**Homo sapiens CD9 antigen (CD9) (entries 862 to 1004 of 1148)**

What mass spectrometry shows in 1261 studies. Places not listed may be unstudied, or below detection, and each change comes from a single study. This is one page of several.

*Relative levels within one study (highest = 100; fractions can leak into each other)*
* fractions of trophectoderm stem cells: extracellular vesicles 100, nanovesicles 7, whole 5
* CAL-33 cells 100, HEK293T cells 10, SK-N-AS cells 2
* skull 100, vertebra 48, pelvis 31
* stromal vascular fraction 100, white adipose tissue 71
* HCT116 cells 100, U2OS cells 99, RPE1 cells 72, HEK293T cells 23
* SNU-387 cells 100, HLE cells 62, PH5CH hepatocytes 23, HuH-6 cells 19, down to PLC/PRF/5 cells 1
* MCF7 cells 100, A431 cells 76, BLM cells 40, LPS141 cells 39, down to SK-MEL-147 cells 5
* MM.1S cells extracellular vesicles 100, U266 cells extracellular vesicles 1
* HPAC cells 100, SW1990 cells 39, Panc 10.05 cells 36, AsPC-1 cells 34, down to PANC-1 cells 11
* LNCaP cells 100, GAMG cells 83, MCF7 cells 59, U2OS cells 45, down to K562 cells 1
* SNU-387 cells 100, HLE cells 63, PH5CM-LTb1 cells 53, PH5CH-LTm cells 49, down to PLC/PRF/5 cells 1
* GIN31 cells 100, GIN8 cells 30, astrocytes 23
* GIN31 cells membranes 100, GIN8 cells membranes 47, astrocytes membranes 19
* CaOV3 cells 100, KURAMOCHI cells 34, OVSAHO cells 32, NIH:OVCAR-3 cells 32, down to ES-2 cells 4
* fractions of DiFi cells: extracellular vesicles 100, heavy extracellular vesicles 57, non-vesicular fraction 22
* fractions of aorta: anion exchange late peak 100, whole extract 98, heparin cation exchange peak 42
* fractions of MDA-MB-231 cells: small extracellular vesicles 100, large extracellular vesicles 40, motile vesicles 39, blebbisomes 21

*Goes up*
* TYW2 knockout vs wild type, in human A375 melanoma cells: 1.7x (n=6)
* riboflavin-deficient vs 1 µM riboflavin medium, 96 h, in human A375 melanoma cells: 1.9x (n=5)
* gefitinib (48 h) vs untreated, both with control siRNA, in human A431 epidermoid carcinoma cells: 1.7x (n=3)
* gefitinib (48 h) vs untreated, both with BCL6 siRNA, in human A431 epidermoid carcinoma cells: 1.5x (n=3)
* doxycycline-induced EWSR1-FLI1 knockdown vs untreated, in human A673 Ewing sarcoma cells with doxycycline-inducible EWSR1-FLI1 shRNA: 3.2x (n=3)
* TGS1 knockdown vs control shRNA, in human acute myeloid leukaemia cells: 1.5x (n=3)
* term vs second trimester gestation, in extracellular vesicles isolated from human amniotic fluid: 5x (n=6)
* HIV-1 and SARS-CoV-2 co-infection vs mock, in primary human brain astrocytes cultured from healthy cortical tissue: 1.4x (n=3)
* 24 h after induction vs uninduced, both DMSO vehicle, in chromatin fraction of human BLaER1 cells: 2.2x (n=3)
* 1 month after liposomal amphotericin B treatment vs active disease before treatment, in plasma-derived extracellular vesicles from patients with visceral leishmaniasis: 2x (n=3, technical repeats)
* 3 months after liposomal amphotericin B treatment vs active disease before treatment, in plasma-derived extracellular vesicles from patients with visceral leishmaniasis: 4.2x (n=3, technical repeats)
* KIF3A knockdown vs control siRNA, in human BT-12 atypical teratoid/rhabdoid tumor cells: 1.8x (n=4)
* 1% O2 vs 20% O2 for 7 days, in primary human coronary artery endothelial cells cultured for 7 days: 2.9x (n=5)
* STM METTL3 inhibitor vs DMSO, in cultured human cells: 1.4x (n=4)
* LIN28B siRNA vs non-targeting control siRNA, in human Daoy medulloblastoma cells: 1.6x (n=3)
* conversion into adipocyte-like cells vs non-converted fibroblasts, in normal human dermal fibroblasts cultured in vitro: 4.6x (n=6)
* 60 days of differentiation vs undifferentiated stem cells, in human neocortex-derived neuroepithelial stem cell cultures: 5.1x (n=3)
* 90 days of differentiation vs undifferentiated stem cells, in human neocortex-derived neuroepithelial stem cell cultures: 5.9x (n=3)
* 120 days of differentiation vs undifferentiated stem cells, in human neocortex-derived neuroepithelial stem cell cultures: 2.4x (n=2)
* active eosinophilic esophagitis vs controls without active disease, in esophageal biopsies from people: 2.3x (n=15)
* eosinophilic esophagitis vs healthy control, in esophageal epithelial biopsies from adults: 1.7x (n=10)
* YRDC knockdown vs control knockdown, both in high threonine medium, in human GSC456 glioblastoma stem cells: 2x (n=4)
* chloroquine vs untreated, in human Hap1 cells: 2.2x (n=2)
* chloroquine vs untreated, both DDI2 knockout, in human Hap1 cells: 1.9x (n=2)
* MRPS27 knockout vs wild type, in human HEK293 cells: 3.3x (n=4)
* AOX expression in COX6B1 knockout vs COX6B1 knockout, in human HEK293 cells: 1.6x (n=3)
* ATP5PD knockout vs wild type, in human HEK293T cells: 1.8x (n=3)
* cysteine-free medium vs complete medium (24 h), in human HEK293T cells: 2.1x (n=4)
* simvastatin (25 µM, 48 h) vs vehicle control, in human HepG2 cells: 3.7x (n=3, technical repeats)
* MG132 (from 2 h after infection) vs no MG132, in vaccinia virus infection at 12 h, in human HFFF-TERT fibroblasts: 1.3x (n=3)
* MVA infection with cytosine arabinoside (18 h) vs mock-infected, in human HFFF-TERT telomerase-immortalised foreskin fibroblasts: 1.3x (n=2)
* PHD2 and GSTP1 double knockout vs control, in human HT29 colorectal cancer cells: 1.8x (n=3)
* replicative senescent vs proliferative, both ATP-supplemented, in NP-40-insoluble fraction of human IMR90 lung fibroblasts: 1.7x (n=4)
* replicative senescent vs proliferative, in NP-40-soluble fraction of human IMR90 lung fibroblasts: 1.6x (n=4)
* replicative senescent vs proliferative, both ATP-supplemented, in NP-40-soluble fraction of human IMR90 lung fibroblasts: 1.8x (n=4)
* replicative senescent vs proliferative, in total lysate of human IMR90 lung fibroblasts: 1.6x (n=4)
* day 1 vs day 0 of neuronal differentiation, in H9 human embryonic stem cells differentiating into induced neurons by NGN2 induction: 1.8x (n=2)
* day 2 vs day 0 of neuronal differentiation, in H9 human embryonic stem cells differentiating into induced neurons by NGN2 induction: 1.7x (n=2)
* day 17 of differentiation vs day 0, in human induced pluripotent stem cells differentiated into keratinocytes in culture: 17x (n=5)
* day 1 vs day 0 of doxycycline-induced NGN3 differentiation, in human NGN3-inducible iPSC-derived neurons (NGN3m line) differentiated in culture: 2.6x (n=3)
* pitavastatin (24 h) vs DMSO, in BRAF-inhibitor resistant cells, in human K029A melanoma cells: 1.5x (n=3)
* imatinib-resistant ImR vs parental K562, both drug-free, in human K562 chronic myeloid leukemia cells and their imatinib-resistant derivative ImR: 2.5x (n=4)
* chromophobe renal cell carcinoma tumour vs adjacent healthy kidney tissue, in adjacent non-tumour kidney tissue from patients with chromophobe renal cell carcinoma: 5.8x (n=10)
* severe alcohol-related hepatitis vs healthy liver, in RIPA-soluble protein fraction of human liver tissue: 1.8x (n=11)
* MALAT1 knockdown vs negative control, in human LM3 hepatocellular carcinoma cells: quantified only in MALAT1 knockdown (n=3)
* bicalutamide-resistant vs parental, in human LNCaP prostate cancer cells grown as 3D organoids in matrix: 1.5x (n=4)
* LNCaP prostate cancer cells vs benign RWPE-1 cells, both in MEM, in human LNCaP prostate cancer cells vs human RWPE-1 benign prostate epithelial cells: 2x (n=3)
* 10 nM R1881 vs ethanol vehicle, in human LNCaP cells grown in charcoal-stripped serum medium: 3x (n=3)
* squamous cell carcinoma vs adenocarcinoma, in early-stage non-small cell lung cancer tumours: 1.4x (n=32)
* squamous cell carcinoma vs adenocarcinoma, in primary non-small cell lung tumours from patients: 1.8x (n=24)
* M1 macrophages vs monocytes, in monocyte-derived myeloid cells from healthy human blood donors vs monocytes from healthy human blood donors: 55x (n=3)
* M2 macrophages vs monocytes, in monocyte-derived myeloid cells from healthy human blood donors vs monocytes from healthy human blood donors: 54x (n=3)
* STARD7 shRNA knockdown vs control shRNA, in human MCF7 breast cancer cells: 2.1x (n=3)
* tamoxifen-resistant (TAMR) vs parental, both serum-starved and unstimulated, in human MCF7 breast cancer cells: 3.4x (n=3)
* tamoxifen-resistant (TAMR) cells with 4-hydroxytamoxifen vs parental cells in normal medium, in human MCF7 breast cancer cells: 3.1x (n=3)
* palbociclib (7 days) vs DMSO, in serum-containing medium, in human MDA-MB-231 breast cancer cells: 2.5x (n=2)
* palbociclib (7 days) vs DMSO, serum-free medium for the last 24 h, in human MDA-MB-231 breast cancer cells: 1.8x (n=3)
* palbociclib (7 days) vs DMSO, in serum-free culture medium of human MDA-MB-231 breast cancer cells: 2.3x (n=3)
* radioresistant vs parental (radiosensitive), in human MDA-MB-231 triple-negative breast cancer cells: 2x (n=3)
* doxycycline-induced EWSR1-FLI1 knockdown vs untreated, in human MHH-ES-1 Ewing sarcoma cells with doxycycline-inducible EWSR1-FLI1 shRNA: 1.8x (n=3)
* WEHI-092 (10 µM, 24 h) vs DMSO, in human MiaPaCa-2 pancreatic cancer cells: 1.7x (n=5)
* CAF-induced MDSC vs immature dendritic cells, in monocyte-derived myeloid cells from healthy human blood donors: 2.4x (n=3)
* day 10 vs day 1 of differentiation, without IGF1, in primary human myotubes differentiated in culture from skeletal muscle myoblasts in serum-free medium: 2.4x (n=4)
* MEK inhibitor (72 h) vs DMSO, in human high-grade serous ovarian cancer cells: 1.8x (n=3)
* wheldone (1 µM, 24 h) vs DMSO, in human OVCAR3 ovarian cancer cells: 1.6x (n=3)
* pancreatic ductal adenocarcinoma vs normal, in formalin-fixed paraffin-embedded pancreas tissue from people: 1.6x (n=9)
* JWJ-01-306 (5 days) vs DMSO, in human pancreatic ductal adenocarcinoma cells: 1.6x (n=3)
* day 59 duct-like organoids vs day 13 pancreatic progenitors, in pancreatic cells differentiated in vitro from human embryonic stem cell line HUES8: 3.3x (n=3)
* fragile X syndrome vs control, in neurons differentiated from human pluripotent stem cells: quantified only in FXS (n=4)
* STAU1 knockdown vs control, in human RD embryonal rhabdomyosarcoma cells: 2.6x (n=3)
* day 8 vs day 0 of neuronal induction, 3D culture, in human ReNcell neural stem cells differentiated into neurons: 2.6x (n=2)
* miR-195-5p mimic vs negative control mimic, in human RKO colorectal cancer cells: 2x (n=3)
* miR-497-5p mimic vs negative control mimic, in human RKO colorectal cancer cells: 2.6x (n=3)
* heterozygous USP7 knockout vs wild type, undifferentiated, in human SH-SY5Y neuroblastoma cells: 2.8x (n=3)
* heterozygous USP7 knockout vs wild type, differentiated, in human SH-SY5Y neuroblastoma cells: 2.9x (n=3)
* 500 nM decitabine vs untreated, in human SKOV3-IP1 ovarian cancer cells: 2.2x (n=3)
* MZ1-resistant vs parental, in human SUM159 breast cancer cells: 16x (n=4)
* hypoxia vs normoxia, both at pH 7.4, in human SW1222 colorectal cancer cells: 3.4x (n=3)
* hypoxia vs normoxia, both at pH 6.4, in human SW1222 colorectal cancer cells: 2.4x (n=3)
* PMA-differentiated M0 macrophages vs undifferentiated THP-1 monocytes, in PMA-differentiated human THP-1 macrophages vs human THP-1 cells: 11x (n=3)
* 1 mM glyoxal (48 h) vs untreated, in primary human umbilical vein endothelial cells (HUVEC): 1.7x (n=4)
* reconditioning with whole blood vs decellularized, in tissue-engineered human veins: 6.8x (n=15)
* osteoblastic vs osteolytic prostate cancer bone metastasis, in decalcified lumbar vertebral cancellous bone from human cadavers: 1.8x (n=14)
* TA shRNA knockdown vs no knockdown, both with doxycycline for 9 days, in human WaGa Merkel cell carcinoma cells: 1.6x (n=3)
* aging vs control, in human WI-38 fibroblast cells: 2.9x

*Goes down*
* long-term zinc treatment vs untreated, in human 22Rv1 prostate cancer cells: 2x (n=3)
* 22Rv1 prostate cancer cells vs benign RWPE-1 cells, both in MEM, in human 22Rv1 prostate cancer cells vs human RWPE-1 benign prostate epithelial cells: 3.9x (n=3)
* dBET6-resistant vs parental, in human A1847 ovarian cancer cells: 1.6x (n=4)
* NS1 G184R vs NS1 G184 virus (F103/M106 background), in human A549 cells: 1.6x (n=6)
* influenza A virus infection (18 h) vs mock, in human A549 cells: 2x (n=3)
* severe calcific aortic stenosis vs non-stenotic controls, in aortic valve tissue from human patients: 2.4x (n=9)
* Crohn's disease affected area vs control, in ascending colon biopsies from pediatric patients: 2.2x (n=32)
* ulcerative colitis affected area vs control, in ascending colon biopsies from pediatric patients: 2.6x (n=30)
* ulcerative colitis affected area vs non-affected area, in ascending colon biopsies from pediatric patients: 2.6x (n=9)
* EBV infection (4 days) vs uninfected, in primary B cells isolated from human peripheral blood and cultured: 1.4x (n=3)
* EBV infection (7 days) vs uninfected, in primary B cells isolated from human peripheral blood and cultured: 1.7x (n=3)
* ML-792 (SUMOi) vs DMSO, 24 h after induction, in chromatin fraction of human BLaER1 cells: 1.6x (n=3)
* anti-tuberculosis treated pulmonary TB vs untreated pulmonary TB, in size-exclusion-isolated exosomes from blood plasma of adult humans: 3.5x (n=3)
* CHIR99021 plus IFN-gamma vs untreated, in concentrated conditioned medium of human bone marrow-derived multipotent stromal cells cultured in serum-free medium: 1.7x (n=4)
* high-grade (degraded) vs low-grade (intact) cartilage from the same patients, in chondrocytes freshly isolated from knee cartilage of people with osteoarthritis: 1.4x (n=68)
* development group (neonates and infants) vs children and adults, in brain microvessels isolated from post-mortem human cortex: 3.5x (n=10)
* doxycycline-induced EWSR1-FLI1 knockdown vs untreated, in human CHLA-10 Ewing sarcoma cells with doxycycline-inducible EWSR1-FLI1 shRNA: 1.6x (n=3)
* primary colorectal cancer tumour vs normal colon tissue, in formalin-fixed paraffin-embedded tissue from colorectal cancer patients: 1.8x (n=16)
* primary colorectal carcinoma vs normal adjacent mucosa, in colon tissue of patients with metastatic colorectal cancer: 3x (n=4)
* colorectal cancer tumor vs adjacent normal tissue, in colon tissue from colorectal cancer patients: 1.5x (n=45)
* inflamed Crohn's disease vs non-IBD control, in colon mucosa from surgical resections of humans: 1.8x (n=8)
* wild-type anastellin (30 µM, 24 h) vs untreated, in conditioned basal media from primary human coronary artery smooth muscle cells: 1.9x (n=3)
* Plasmax vs DMEM culture medium, in human CRL-1620 brain cancer cells: 1.7x (n=3)
* embryoid bodies vs iPSCs, in embryoid bodies differentiated from human hi12 iPSCs vs human hi12 induced pluripotent stem cells: 3.2x (n=3)
* embryoid body differentiation vs undifferentiated stem cells, in embryoid bodies differentiated from human H9 embryonic stem cells vs human H9 embryonic stem cells: 2x (n=3)
* toxic epidermal necrolysis vs healthy skin, in pan-cytokeratin-positive keratinocytes laser-microdissected from FFPE skin biopsies of people: 2.7x (n=5)
* neoplastic parenchyma vs histologically healthy acinar parenchyma, in microdissected parenchymal regions of pancreas from pancreatic ductal adenocarcinoma patients: 2.3x (n=9)
* V8 protease (24 h) vs vehicle control, in culture medium of human HaCaT keratinocytes: 3.5x (n=5)
* gefitinib-resistant HCC827/GR vs parental HCC827, in human HCC827 lung adenocarcinoma cells: 2x (n=3)
* ATPAF1, ATPAF2 and FMC1 triple knockout vs wild type, in mitoplasts from human HEK293 cells: 1.6x (n=2)
* TSPAN3 overexpression vs CD63 overexpression, in extracellular vesicles from human HEK-293T cells: 2x (n=3)
* 10 µM tebufenpyrad vs DMSO, 24 h, in differentiated human HepaRG liver cells: 1.7x (n=3)
* day 12 of hepatogenic differentiation vs day 0 undifferentiated, in human induced pluripotent stem cells undergoing hepatogenic differentiation: 2.6x (n=4)
* 25 µM mitragynine (24 h) vs DMSO vehicle, in human HT-29 colorectal adenocarcinoma cells: 1.7x (n=5)
* Ngn2-induced neurons (18 days) vs hiPSCs, in human hiPSC-derived Ngn2-induced neurons vs human hiPSCs: 5.3x (n=2)
* differentiation time point 10 vs time point 1, in human iPSC-derived NGN2-induced glutamatergic neurons: 2.8x (n=2)
* day 6 vs day 0 of neuronal differentiation, in H9 human embryonic stem cells differentiating into induced neurons by NGN2 induction: 4.1x (n=2)
* day 8 vs day 0 of neuronal differentiation, in H9 human embryonic stem cells differentiating into induced neurons by NGN2 induction: 10x (n=2)
* day 10 vs day 0 of neuronal differentiation, in H9 human embryonic stem cells differentiating into induced neurons by NGN2 induction: 15x (n=2)
* day 12 vs day 0 of neuronal differentiation, in H9 human embryonic stem cells differentiating into induced neurons by NGN2 induction: 18x (n=2)
* 9 days of differentiation vs undifferentiated iPSCs, in human iPSC-derived NGN2-induced glial-free excitatory neurons (igNeurons) differentiated from iPSCs: 3.1x (n=3)